Uqcc1 Ubiquinol-cytochrome c reductase complex assembly factor 1, Drosophila melanogaster

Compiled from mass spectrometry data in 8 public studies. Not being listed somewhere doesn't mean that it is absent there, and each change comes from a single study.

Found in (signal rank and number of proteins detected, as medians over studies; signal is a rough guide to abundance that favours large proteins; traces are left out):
• whole body	rank 1200 of 4900 (2 studies, 470 to 1900)
• prepupa	rank 1800 of 6900 (1 study)
• larva	rank 1700 of 5000 (1 study)
• head	rank 1800 of 5800 (2 studies, 800 to 2900)
• flight muscle	rank 1200 of 2200 (1 study)

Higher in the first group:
• fat body of third instar Drosophila melanogaster larvae; POLγ exonuclease-deficient mtDNA mutator vs tamas wild-type control: 1.7× (n=4)
• Drosophila S2R+ cells; Fl(2)d knockdown vs lacZ control knockdown: 1.6× (n=4)

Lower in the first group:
• indirect flight muscles of adult Drosophila melanogaster; salm knockdown vs wild type: 2.5× (n=2)

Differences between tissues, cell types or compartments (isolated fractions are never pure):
• Drosophila melanogaster; jump muscle vs flight muscle: 6.7× lower (n=2)